Homo sapiens DNAAF9 Dynein axonemal assembly factor 9

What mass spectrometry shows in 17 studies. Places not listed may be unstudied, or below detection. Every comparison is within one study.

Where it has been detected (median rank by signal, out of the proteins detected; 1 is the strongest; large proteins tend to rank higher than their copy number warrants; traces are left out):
HMC3 cells | no. 3600 of 8200 (1 study)
HFFF-TERT fibroblasts (Homo sapiens with human cytomegalovirus) | no. 3200 of 5800 (1 study)
induced neurons | no. 4300 of 8100 (2 studies, 3700 to 4800)
brain | no. 4300 of 6300 (1 study)
prefrontal cortex | no. 5200 of 8500 (1 study)

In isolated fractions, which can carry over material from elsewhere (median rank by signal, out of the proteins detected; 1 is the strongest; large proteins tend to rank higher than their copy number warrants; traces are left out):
skin fibroblasts, extracellular vesicles | no. 100 of 520 (1 study)

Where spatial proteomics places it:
cytosol | SGBS adipocytes, SGBS preadipocytes

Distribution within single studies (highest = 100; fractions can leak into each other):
KOPN-8 cells 100, RCH-ACV cells 80, Kasumi-2 cells 80, SUP-B15 cells 80, down to ALL-SIL cells 21

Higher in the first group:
TGS1 knockdown vs control shRNA [human acute myeloid leukaemia cells]: 1.9-fold (n=3)
Torin plus CK2 inhibitor vs Torin alone [cultured human cells (FamC set)]: 1.4-fold (n=4)
replicative senescent vs proliferative, both ATP-supplemented [NP-40-soluble fraction of human IMR90 lung fibroblasts]: quantified only in Senescent ATP (n=4)
Ngn2-induced neurons (18 days) vs hiPSCs [human hiPSC-derived Ngn2-induced neurons vs human hiPSCs]: 20-fold (n=2)
day 6 vs day 0 of neuronal differentiation [H9 human embryonic stem cells differentiating into induced neurons by NGN2 induction]: 1.5-fold (n=2)
day 8 vs day 0 of neuronal differentiation [H9 human embryonic stem cells differentiating into induced neurons by NGN2 induction]: 2.4-fold (n=2)
day 10 vs day 0 of neuronal differentiation [H9 human embryonic stem cells differentiating into induced neurons by NGN2 induction]: 3-fold (n=2)
day 12 vs day 0 of neuronal differentiation [H9 human embryonic stem cells differentiating into induced neurons by NGN2 induction]: 3-fold (n=2)
day 7 of neuronal induction vs undifferentiated iPSCs [human iPSC-derived cells carrying doxycycline-inducible NGN2, cultured feeder-free]: quantified only in Day 7 neurons (n=3)
day 14 of neuronal induction vs undifferentiated iPSCs [human iPSC-derived cells carrying doxycycline-inducible NGN2, cultured feeder-free]: quantified only in Day 14 neurons (n=3)
day 60 vs day 5 of maturation, cTnC D65A mutant [human iPSC-derived cardiomyocytes]: quantified only in D65A day 60 flat (n=3)
10 µM TBBPA vs DMSO (8 days) [in vitro differentiated human SGBS adipocytes]: 1.6-fold (n=4)

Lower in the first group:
H1N1 (MOI 5, 48 h) vs mock infection [human iPSC-derived (KOLF2.1J) neurons differentiated for 21 days]: 1.5-fold (n=3)

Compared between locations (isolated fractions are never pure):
FOXJ1-positive vs FOXJ1-negative epithelium [laser-microdissected epithelial cells from human fallopian tube lesions and high-grade serous carcinoma]: 2.7-fold higher (n=25)